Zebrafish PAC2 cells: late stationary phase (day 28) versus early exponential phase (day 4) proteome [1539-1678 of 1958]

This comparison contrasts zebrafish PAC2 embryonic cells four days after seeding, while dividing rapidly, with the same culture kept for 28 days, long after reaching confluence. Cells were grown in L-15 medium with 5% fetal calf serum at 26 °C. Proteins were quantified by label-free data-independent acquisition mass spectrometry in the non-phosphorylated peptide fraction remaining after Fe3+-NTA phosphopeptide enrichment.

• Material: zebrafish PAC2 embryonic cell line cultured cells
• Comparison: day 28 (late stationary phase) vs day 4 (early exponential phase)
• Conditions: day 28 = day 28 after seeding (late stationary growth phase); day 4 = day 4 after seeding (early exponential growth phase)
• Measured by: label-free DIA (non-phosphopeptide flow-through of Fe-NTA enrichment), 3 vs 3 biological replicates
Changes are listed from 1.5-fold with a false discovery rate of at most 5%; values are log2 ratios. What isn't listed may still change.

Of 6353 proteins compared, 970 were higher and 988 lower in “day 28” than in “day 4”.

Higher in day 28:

| symbol | name | log2 fold change | replicates agreeing |
| --- | --- | --- | --- |
| tmx4 | Zgc:112303 | +0.7 | 3/3 |
| hexa | Beta-hexosaminidase | +0.7 | 3/3 |
| mpst | Sulfurtransferase | +0.7 | 3/3 |
| wu:fk11h08 | Uncharacterized protein isoform X5 | +0.7 | 3/3 |
| pofut2 | GDP-fucose protein O-fucosyltransferase 2 | +0.7 | 3/3 |
| plod3 | procollagen-lysine 5-dioxygenase | +0.7 | 3/3 |
| notch3 | Neurogenic locus notch homolog protein 3 precursor | +0.7 | 3/3 |
| mios | GATOR2 complex protein MIOS | +0.7 | 3/3 |
| slc25a21 | Mitochondrial 2-oxodicarboxylate carrier | +0.7 | 3/3 |
| mogs | Mannosyl-oligosaccharide glucosidase | +0.7 | 3/3 |
| poglut3 | Protein O-glucosyltransferase 3 | +0.7 | 3/3 |
| urod | Uroporphyrinogen decarboxylase | +0.7 | 3/3 |
| trim25 | RING-type E3 ubiquitin transferase | +0.7 | 3/3 |
| pdk3a | Protein-serine/threonine kinase | +0.7 | 3/3 |
| tsku | Tsukushi | +0.7 | 3/3 |
| nfic | Nuclear factor 1 | +0.7 | 3/3 |
| aass | Alpha-aminoadipic semialdehyde synthase, mitochondrial | +0.7 | 3/3 |
| itgb1a | Integrin beta | +0.7 | 3/3 |
| herc4 | HECT and RLD domain-containing E3 ubiquitin protein ligase 4 | +0.7 | 3/3 |
| slc6a6b | Transporter | +0.7 | 3/3 |
| ifi44f3 | Interferon-induced protein 44-like isoform X1 | +0.7 | 3/3 |
| capn5a | Calpain-5a | +0.7 | 3/3 |
| cygb1 | Cytoglobin-1 | +0.7 | 3/3 |
| sh3gl1b | Endophilin-A2 | +0.7 | 3/3 |
| pip4k2c | Phosphatidylinositol 5-phosphate 4-kinase type-2 gamma | +0.7 | 3/3 |
| b2ml | Beta-2-microglobulin | +0.7 | 3/3 |
| trim107 | E3 ubiquitin-protein ligase TRIM21 | +0.7 | 3/3 |
| boc | Brother of CDO | +0.7 | 3/3 |
| ndufa12 | NADH dehydrogenase [ubiquinone] 1 alpha subcomplex subunit 12 | +0.7 | 3/3 |
| eif2ak3 | Eukaryotic translation initiation factor 2-alpha kinase 3 | +0.7 | 3/3 |
| pir | Pirin | +0.7 | 3/3 |
| lipt2 | Octanoyl-[acyl-carrier-protein]:protein N-octanoyltransferase LIPT2, mitochondrial | +0.7 | 3/3 |
| cntfr | Ciliary neurotrophic factor receptor | +0.7 | 3/3 |
| LOC561325 | Thiosulfate sulfurtransferase/rhodanese-like domain-containing protein 1 | +0.7 | 3/3 |
| osbpl6 | Oxysterol-binding protein | +0.7 | 3/3 |
| rbsn | Rabenosyn-5 | +0.7 | 3/3 |
| hhla2a.1 | Uncharacterized protein isoform X1 | +0.7 | 3/3 |
| osbp | Oxysterol-binding protein | +0.7 | 3/3 |
| bdh2 | Dehydrogenase/reductase SDR family member 6 | +0.7 | 3/3 |
| glud1b | glutamate dehydrogenase [NAD(P)(+)] | +0.7 | 3/3 |
| arpc5b | Actin-related protein 2/3 complex subunit 5 | +0.7 | 3/3 |
| cyp2v1 | Cytochrome P450, family 2, subfamily V, polypeptide 1 | +0.7 | 3/3 |
| epn2 | Epsin-2 isoform X3 | +0.7 | 3/3 |
| limd2 | LIM domain-containing protein 2 isoform X1 | +0.7 | 3/3 |
| acadl | Long-chain specific acyl-CoA dehydrogenase, mitochondrial | +0.7 | 3/3 |
| kdm4aa | [histone H3]-trimethyl-L-lysine(9) demethylase | +0.7 | 3/3 |
| fkbp11 | peptidylprolyl isomerase | +0.7 | 3/3 |
| tcirg1b | V-type proton ATPase subunit a | +0.7 | 3/3 |
| esd | S-formylglutathione hydrolase | +0.7 | 3/3 |
| os9 | Endoplasmic reticulum lectin | +0.7 | 3/3 |
| scamp2 | Secretory carrier-associated membrane protein | +0.7 | 3/3 |
| zgc:154046 | Carnitine O-acetyltransferase | +0.7 | 3/3 |
| lmcd1 | LIM and cysteine-rich domains 1 | +0.7 | 3/3 |
| tpm4b | Tropomyosin 4b | +0.7 | 3/3 |
| ndufv3 | NADH dehydrogenase [ubiquinone] flavoprotein 3, mitochondrial isoform X2 | +0.7 | 3/3 |
| A0A8M1RT39 |  | +0.7 | 3/3 |
| ergic2 | Endoplasmic reticulum-Golgi intermediate compartment protein 2 | +0.7 | 3/3 |
| map2k2a | Dual specificity mitogen-activated protein kinase kinase 2 | +0.7 | 3/3 |
| cpped1 | Serine/threonine-protein phosphatase CPPED1 | +0.7 | 3/3 |
| itpkcb | Kinase | +0.7 | 3/3 |
| slc25a20 | Mitochondrial carnitine/acylcarnitine carrier protein | +0.7 | 3/3 |
| pcxa | Pyruvate carboxylase | +0.7 | 3/3 |
| A0A8M9PWT2 |  | +0.7 | 3/3 |
| diaph2 | Protein diaphanous homolog 2 | +0.7 | 3/3 |
| glud1a | Glutamate dehydrogenase 1, mitochondrial | +0.7 | 3/3 |
| lancl1 | Glutathione S-transferase LANCL1 | +0.7 | 3/3 |
| dab2ipa | Disabled homolog 2-interacting protein isoform X2 | +0.7 | 3/3 |
| fynb | Tyrosine-protein kinase fynb | +0.7 | 3/3 |
| gig2e | Gig2-like protein DreE | +0.7 | 3/3 |
| trappc11 | Trafficking protein particle complex subunit 11 | +0.7 | 3/3 |

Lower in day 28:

| symbol | description | log2 fold change | replicates agreeing |
| --- | --- | --- | --- |
| ncl | Nucleolin | -0.7 | 3/3 |
| pgam1a | Phosphoglycerate mutase | -0.7 | 3/3 |
| cab39 | Calcium-binding protein 39 | -0.7 | 3/3 |
| eif2d | Eukaryotic translation initiation factor 2D | -0.7 | 3/3 |
| kitlga | Kit ligand | -0.7 | 3/3 |
| mrpl16 | Large ribosomal subunit protein uL16m | -0.7 | 3/3 |
| taok3a | Serine/threonine-protein kinase TAO3 | -0.7 | 3/3 |
| gclm | Glutamate--cysteine ligase regulatory subunit | -0.7 | 3/3 |
| nav1a | Neuron navigator 1 | -0.7 | 3/3 |
| A0A8M2BGS3 |  | -0.7 | 3/3 |
| nr2c2ap | Nuclear receptor 2C2-associated protein | -0.7 | 3/3 |
| slc25a25b | Solute carrier family 25 member 25 | -0.7 | 3/3 |
| impdh2 | Inosine-5'-monophosphate dehydrogenase 2 | -0.7 | 3/3 |
| ranbp1 | Ran-specific GTPase-activating protein | -0.7 | 3/3 |
| agps | Alkylglycerone-phosphate synthase | -0.7 | 3/3 |
| farsb | Phenylalanine--tRNA ligase beta subunit | -0.7 | 3/3 |
| ube2z | Ubiquitin-conjugating enzyme E2 Z | -0.7 | 3/3 |
| ssb | Lupus La protein | -0.7 | 3/3 |
| atm | non-specific serine/threonine protein kinase | -0.7 | 3/3 |
| exosc3 | Exosome complex component RRP40 | -0.7 | 3/3 |
| gtf2b | Transcription initiation factor IIB | -0.7 | 3/3 |
| ran | GTP-binding nuclear protein Ran | -0.7 | 3/3 |
| chm | Rab proteins geranylgeranyltransferase component A | -0.7 | 3/3 |
| trmt61b | tRNA (adenine(58)-N(1))-methyltransferase | -0.7 | 3/3 |
| akap1b | A kinase (PRKA) anchor protein 1b | -0.7 | 3/3 |
| apobec2b | mRNA(cytosine(6666)) deaminase | -0.7 | 3/3 |
| rbm6 | Uncharacterized protein rbm6 isoform X1 | -0.7 | 3/3 |
| eif1axb | Eukaryotic translation initiation factor 4C | -0.7 | 3/3 |
| tcea1 | Transcription elongation factor | -0.7 | 3/3 |
| cnnm2a | Metal transporter | -0.7 | 3/3 |
| uchl1 | Ubiquitin carboxyl-terminal hydrolase | -0.7 | 3/3 |
| nr2f6a | Nuclear receptor subfamily 2 group F member 6 | -0.7 | 3/3 |
| paxx | PAXX non-homologous end joining factor | -0.7 | 3/3 |
| spryd4 | SPRY domain-containing 4 | -0.7 | 3/3 |
| aaas | Achalasia, adrenocortical insufficiency, alacrimia | -0.7 | 3/3 |
| uckl1b | Uridine-cytidine kinase | -0.7 | 3/3 |
| nampt2 | Nicotinamide phosphoribosyltransferase | -0.7 | 3/3 |
| fxr1 | RNA-binding protein FXR1 | -0.7 | 3/3 |
| rhot1a | Mitochondrial Rho GTPase 1-A | -0.7 | 3/3 |
| abtb3a | Ankyrin repeat- and BTB/POZ domain-containing protein 3-A | -0.7 | 3/3 |
| ebna1bp2 | EBNA1 binding protein 2-like | -0.7 | 3/3 |
| tm7sf2 | Delta(14)-sterol reductase TM7SF2 | -0.7 | 3/3 |
| trap1 | Heat shock protein 75 kDa, mitochondrial | -0.7 | 3/3 |
| mrpl24 | Large ribosomal subunit protein uL24m | -0.7 | 3/3 |
| gtpbp4 | Nucleolar GTP-binding protein 1 | -0.7 | 3/3 |
| edrf1 | Erythroid differentiation regulatory factor 1 | -0.7 | 3/3 |
| pamr1a | Inactive serine protease PAMR1 isoform X2 | -0.7 | 3/3 |
| cbx5 | Cbx5 protein | -0.7 | 3/3 |
| gimap4 | GTPase IMAP family member 4 | -0.7 | 3/3 |
| cybc1 | Cytochrome b-245 chaperone 1 homolog | -0.7 | 3/3 |
| usp10 | Ubiquitin carboxyl-terminal hydrolase | -0.7 | 3/3 |
| nsa2 | Ribosome biogenesis protein NSA2 homolog | -0.7 | 3/3 |
| palld | Palladin | -0.7 | 3/3 |
| map3k20b | Protein kinase Npk isoform 1 | -0.7 | 3/3 |
| pcolcea | Procollagen C-endopeptidase enhancer a | -0.7 | 3/3 |
| dnajc17 | DnaJ homolog subfamily C member 17 | -0.7 | 3/3 |
| bub3 | Mitotic checkpoint protein BUB3 | -0.7 | 3/3 |
| rangap1a | Ran GTPase-activating protein 1 | -0.7 | 3/3 |
| gatad2ab | GATA zinc finger domain containing 2Ab isoform X1 | -0.7 | 3/3 |
| hk1 | hexokinase | -0.7 | 3/3 |
| srsf4 | Serine and arginine-rich-splicing factor 4 | -0.7 | 3/3 |
| micall2b | MICAL-like protein 1 | -0.7 | 3/3 |
| reep3 | Receptor expression-enhancing protein 3 | -0.7 | 3/3 |
| mcamb | Melanoma cell adhesion molecule b isoform X1 | -0.7 | 3/3 |
| apip | Methylthioribulose-1-phosphate dehydratase | -0.7 | 3/3 |
| chd1l | Chromodomain-helicase-DNA-binding protein 1-like | -0.7 | 3/3 |
| g3bp2b | Uncharacterized protein LOC406683 | -0.7 | 3/3 |
| smyd5 | Protein-lysine N-trimethyltransferase SMYD5 | -0.7 | 3/3 |
| cab39l | Calcium-binding protein 39-like | -0.7 | 3/3 |
| atad1a | Outer mitochondrial transmembrane helix translocase | -0.7 | 3/3 |